# HexCer 42:1;O3

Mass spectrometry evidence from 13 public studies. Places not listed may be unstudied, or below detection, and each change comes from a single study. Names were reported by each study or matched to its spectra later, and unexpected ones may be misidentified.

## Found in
• tongue (Homo sapiens) [1 study]
• HCT116 cells (Homo sapiens) [1 study]
• MIA PaCa-2 cells (Homo sapiens) [1 study]
• RCC4 cells (Homo sapiens) [1 study]
• brain (Mesocricetus auratus) [1 study]
• adrenal gland (Mus musculus) [1 study]
• feces (Mus musculus) [1 study]
• adipose tissue (Mus musculus) [1 study]
• liver (Mus musculus) [1 study]
• CD8+ T cells (Mus musculus) [1 study]
• blood serum (Rattus norvegicus) [1 study]
• hippocampus (Rattus norvegicus) [1 study]
• kidney (Rattus norvegicus) [1 study]
• optic chiasm (Xenopus laevis) [1 study]

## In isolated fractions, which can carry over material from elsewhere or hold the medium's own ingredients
• skeletal muscle, mitochondria (Mus musculus) [1 study]

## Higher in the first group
• human HCT 116 colon carcinoma cells; outer layer of 3D spheroid vs 2D monolayer: 2.5x (n=4)

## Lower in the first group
• activated OT-I CD8+ T cells from mice expanded in culture; phosphoethanolamine (3 days) vs control medium: 1.7x (n=5)
• activated OT-I CD8+ T cells from mice expanded in culture; phosphoethanolamine (5 days) vs control medium: 1.5x (n=5)